# PCDH7 (Protocadherin 7) in Sus scrofa

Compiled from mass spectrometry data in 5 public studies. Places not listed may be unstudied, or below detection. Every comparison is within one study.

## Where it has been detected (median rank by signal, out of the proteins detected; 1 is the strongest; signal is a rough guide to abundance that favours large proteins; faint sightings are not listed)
• heart left ventricle: no. 1200 of 3500 (1 study)
• left ventricle: no. 1900 of 5000 (1 study)
• right ventricle: no. 2200 of 5000 (1 study)
• granulosa cells: no. 2100 of 4300 (1 study)
• left atrium: no. 2400 of 5200 (1 study)
• caudate nucleus: no. 2600 of 5100 (1 study)
• right atrium: no. 2700 of 5200 (1 study)
• cerebral cortex: no. 3000 of 4600 (1 study)
• anterior pituitary cells: no. 3700 of 6400 (1 study)